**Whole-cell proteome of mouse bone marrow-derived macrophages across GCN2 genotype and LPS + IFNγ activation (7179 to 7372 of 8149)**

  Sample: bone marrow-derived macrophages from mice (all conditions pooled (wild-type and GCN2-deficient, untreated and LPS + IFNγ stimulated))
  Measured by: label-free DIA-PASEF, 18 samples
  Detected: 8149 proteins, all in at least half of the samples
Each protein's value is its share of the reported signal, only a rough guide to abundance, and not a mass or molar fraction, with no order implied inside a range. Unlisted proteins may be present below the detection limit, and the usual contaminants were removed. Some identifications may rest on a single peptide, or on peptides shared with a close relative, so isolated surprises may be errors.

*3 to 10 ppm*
  Abca6 (ATP-binding cassette sub-family A member 6)
  Abhd13 (Protein ABHD13)
  Agap2 (Arf-GAP with GTPase, ANK repeat and PH domain-containing protein 2)
  Agtpbp1 (Cytosolic carboxypeptidase 1)
  Aldob (Fructose-bisphosphate aldolase B)
  Alg13 (UDP-N-acetylglucosamine transferase subunit ALG13)
  Alpk1 (Alpha-protein kinase 1)
  Ambra1 (Activating molecule in BECN1-regulated autophagy protein 1)
  Ammecr1 (Nuclear protein AMMECR1)
  Ankrd39 (Ankyrin repeat domain-containing protein 39)
  Ap1ar (AP1AR)
  Asb6 (Ankyrin repeat and SOCS box protein 6)
  Atg10 (Ubiquitin-like-conjugating enzyme ATG10)
  Atxn7l3 (Ataxin-7-like protein 3)
  B1ARW8 (Uncharacterized protein C1orf122 homolog)
  B430306N03Rik (CRKD-binding protein)
  Bahd1 (Bromo adjacent homology domain-containing 1 protein)
  Bcor (BCL-6 corepressor)
  Bicral (BRD4-interacting chromatin-remodeling complex-associated protein-like)
  Bola3 (BolA-like protein 3)
  Brd7 (Bromodomain-containing protein 7)
  Btbd1 (BTB/POZ domain-containing protein 1)
  Bud23 (18S rRNA (guanine-N(7))-methyltransferase)
  Ca3 (Carbonic anhydrase 3)
  Cabin1 (Calcineurin-binding protein 1)
  Castor1 (Cytosolic arginine sensor for mTORC1 subunit 1)
  Ccndbp1 (Cyclin-D1-binding protein 1)
  Cd177 (CD177 antigen)
  Cd300ld (CMRF35-like molecule 5)
  Cdc37l1 (Hsp90 co-chaperone Cdc37-like 1)
  Cdc45 (Cell division control protein 45 homolog)
  Cdkn1c (Cyclin-dependent kinase inhibitor 1C)
  Cebpd (CCAAT/enhancer-binding protein delta)
  Cenps (Centromere protein S)
  Cep128 (Centrosomal protein of 128 kDa)
  Chst11 (Carbohydrate sulfotransferase 11)
  Cnst (Consortin)
  Cptp (Ceramide-1-phosphate transfer protein)
  Csnk1e (Casein kinase I isoform epsilon)
  Ctdspl (CTD small phosphatase-like protein)
  Cyth3 (Cytohesin-3)
  Dhx33 (ATP-dependent RNA helicase DHX33)
  Dph3 (Diphthamide biosynthesis protein 3)
  Dsn1 (Kinetochore-associated protein DSN1 homolog)
  Efcab14 (EF-hand calcium-binding domain-containing protein 14)
  Efemp2 (EGF-containing fibulin-like extracellular matrix protein 2)
  Eif2ak4 (Non-specific serine/threonine protein kinase)
  Elf4 (ETS-related transcription factor Elf-4)
  Emsy (BRCA2-interacting transcriptional repressor EMSY)
  Epha2 (Ephrin type-A receptor 2)
  Espl1 (Separin)
  Exd2 (Exonuclease 3'-5' domain-containing protein 2)
  Fam193a (Protein FAM193A)
  Fam83f (Protein FAM83F)
  Farp2 (FERM, ARHGEF and pleckstrin domain-containing protein 2)
  Fchsd1 (F-BAR and double SH3 domains protein 1)
  Fhip1b (FHF complex subunit HOOK-interacting protein 1B)
  Fkbp9 (Peptidyl-prolyl cis-trans isomerase FKBP9)
  Frmd4b (FERM domain-containing protein 4B)
  Ggnbp2 (Gametogenetin-binding protein 2)
  Gpcpd1 (Glycerophosphocholine phosphodiesterase GPCPD1)
  Grap2 (GRB2-related adaptor protein 2)
  H2-M3 (Histocompatibility 2, M region locus 3)
  H2-Q6 (Class Ib MHC antigen Qa-2)
  Hbp1 (HMG box-containing protein 1)
  Helz (Probable helicase with zinc finger domain)
  Hif1a (Hypoxia-inducible factor 1-alpha)
  Hvcn1 (Voltage-gated hydrogen channel 1)
  Ifi206 (Interferon-activated gene 206)
  Ift70a1 (Intraflagellar transport protein 70A1)
  Itgax (Integrin alpha-X)
  Jarid2 (Protein Jumonji)
  Katnal1 (Katanin p60 ATPase-containing subunit A-like 1)
  Kctd18 (Potassium channel tetramerisation domain-containing 18)
  Kdm5b (Lysine-specific demethylase 5B)
  Kdm6a (Lysine-specific demethylase 6A)
  Kdm6b (Lysine-specific demethylase 6B)
  Klk1b11 (Kallikrein 1-related peptidase b11)
  Kyat1 (Kynurenine--oxoglutarate transaminase 1)
  L3mbtl3 (Lethal(3)malignant brain tumor-like protein 3)
  Lad1 (Ladinin-1)
  Lama5 (Laminin subunit alpha-5)
  Lcor (Ligand-dependent corepressor)
  Maf1 (Repressor of RNA polymerase III transcription MAF1 homolog)
  Magee1 (Melanoma-associated antigen E1)
  Masp2 (Mannan-binding lectin serine protease 2)
  Mastl (Serine/threonine-protein kinase greatwall)
  Matk (Megakaryocyte-associated tyrosine-protein kinase)
  Maz (Myc-associated zinc finger protein)
  Mcpt8 (Mast cell protease 8)
  Med29 (Mediator of RNA polymerase II transcription subunit 29)
  Metrnl (Meteorin-like protein)
  Mettl14 (N(6)-adenosine-methyltransferase non-catalytic subunit METTL14)
  Mettl25 (Probable methyltransferase-like protein 25)
  Mia (Melanoma-derived growth regulatory protein)
  Mocs1 (Molybdenum cofactor biosynthesis protein 1)
  Mrpl20 (Large ribosomal subunit protein bL20m)
  Mrpl52 (Large ribosomal subunit protein mL52)
  Mrps18a (Large ribosomal subunit protein mL66)
  Msantd2 (Myb/SANT-like DNA-binding domain-containing protein 2)
  Msrb1 (Methionine-R-sulfoxide reductase B1)
  Mul1 (Mitochondrial ubiquitin ligase activator of NFKB 1)
  Mylk (Myosin light chain kinase, smooth muscle)
  Myo10 (Unconventional myosin-X)
  Naa11 (N-alpha-acetyltransferase 11)
  Ndc80 (Kinetochore protein NDC80 homolog)
  Nepro (Nucleolus and neural progenitor protein)
  Nfil3 (Nuclear factor interleukin-3-regulated protein)
  Nfya (Nuclear transcription factor Y subunit alpha)
  Nkrf (NF-kappa-B-repressing factor)
  Nprl3 (GATOR1 complex protein NPRL3)
  Nsmce2 (E3 SUMO-protein ligase NSE2)
  Nxn (Nucleoredoxin)
  Pank1 (Pantothenate kinase 1)
  Pbx3/Pbx2 (Pre-B-cell leukemia transcription factor 3)
  Pcnx3 (Pecanex-like protein 3)
  Pex12 (Peroxisome assembly protein 12)
  Pex7 (Peroxisomal targeting signal 2 receptor)
  Phf21a (PHD finger protein 21A)
  Pi4k2b (Phosphatidylinositol 4-kinase type 2-beta)
  Polr2k (DNA-directed RNA polymerases I, II, and III subunit RPABC4)
  Ppip5k1 (Inositol hexakisphosphate and diphosphoinositol-pentakisphosphate kinase 1)
  Prnp (Major prion protein)
  Prss34 (Mast cell protease-11)
  Ptafr (Platelet-activating factor receptor)
  Ptprk (Receptor-type tyrosine-protein phosphatase kappa)
  Q91WD4 (UPF0415 protein C7orf25 homolog)
  Rab19 (Ras-related protein Rab-19)
  Rb1 (Retinoblastoma-associated protein)
  Rbl2 (Retinoblastoma-like protein 2)
  Reck (Reversion-inducing cysteine-rich protein with Kazal motifs)
  Reln (Reelin)
  Rlim (E3 ubiquitin-protein ligase RLIM)
  Rnf121 (E3 ubiquitin ligase Rnf121)
  Rnf141 (RING finger protein 141)
  Rnf166 (E3 ubiquitin-protein ligase RNF166)
  Rpap1 (RNA polymerase II-associated protein 1)
  Rpusd2 (Pseudouridylate synthase RPUSD2)
  Rpusd3 (Mitochondrial mRNA pseudouridine synthase Rpusd3)
  Rsl24d1 (Probable ribosome biogenesis protein RLP24)
  Rttn (Rotatin)
  Runx3 (Runt-related transcription factor 3)
  Sdhaf3 (Succinate dehydrogenase assembly factor 3, mitochondrial)
  Selenom (Selenoprotein M)
  Sema4a (Semaphorin-4A)
  Serpina11 (Serpin A11)
  Setd1b (Histone-lysine N-methyltransferase SETD1B)
  Shpk (Sedoheptulokinase)
  Sik2 (Serine/threonine-protein kinase SIK2)
  Ska2 (SKA complex subunit 2)
  Slc22a7 (Solute carrier family 22 member 7)
  Slc25a28 (Mitoferrin-2)
  Slc25a30 (Kidney mitochondrial carrier protein 1)
  Slc66a2 (Solute carrier family 66 member 2)
  Smyd4 (Protein-lysine N-methyltransferase SMYD4)
  Socs1 (Suppressor of cytokine signaling 1)
  Spop (Speckle-type POZ protein)
  Sppl2b (Signal peptide peptidase-like 2B)
  St6gal1 (Beta-galactoside alpha-2,6-sialyltransferase 1)
  Stoml1 (Stomatin-like protein 1)
  Supt20h (Transcription factor SPT20 homolog)
  Supt3 (SPT3, SAGA and STAGA complex component)
  Taf3 (Transcription initiation factor TFIID subunit 3)
  Tango6 (Transport and Golgi organization protein 6 homolog)
  Tent4a (Terminal nucleotidyltransferase 4A)
  Tepsin (AP-4 complex accessory subunit Tepsin)
  Tfpt (TCF3 fusion partner homolog)
  Thsd7a (Thrombospondin type-1 domain-containing protein 7A)
  Tk2 (Thymidine kinase 2, mitochondrial)
  Tmc6 (Transmembrane channel-like protein 6)
  Tmem129 (E3 ubiquitin-protein ligase TM129)
  Tmem67 (Meckelin)
  Tnfsf9 (Tumor necrosis factor ligand superfamily member 9)
  Tomm40l (Mitochondrial import receptor subunit TOM40B)
  Trim24 (Transcription intermediary factor 1-alpha)
  Tsen15 (tRNA-splicing endonuclease subunit Sen15)
  Tsen2 (tRNA-splicing endonuclease subunit Sen2)
  Ttc17 (Tetratricopeptide repeat protein 17)
  Tubgcp5 (Gamma-tubulin complex component 5)
  Ube2b (Ubiquitin-conjugating enzyme E2 B)
  Uqcc5 (Ubiquinol-cytochrome c reductase complex assembly factor 5)
  Usp42 (Ubiquitin carboxyl-terminal hydrolase 42)
  Vamp4 (Vesicle-associated membrane protein 4)
  Vav2 (Guanine nucleotide exchange factor VAV2)
  Wfs1 (Wolframin)
  Wrap53 (Telomerase Cajal body protein 1)
  Wrnip1 (ATPase WRNIP1)
  Zbtb2 (Zinc finger and BTB domain-containing 2)
  Zdhhc6 (Palmitoyltransferase ZDHHC6)
  Zfp444 (Zinc finger protein 444)
  Zgpat (Zinc finger CCCH-type with G patch domain-containing protein)
  Zkscan3 (Zinc finger protein with KRAB and SCAN domains 3)
  Znf687 (Zinc finger protein 687)
  Zwint (Outer kinetochore KNL1 complex subunit ZWINT)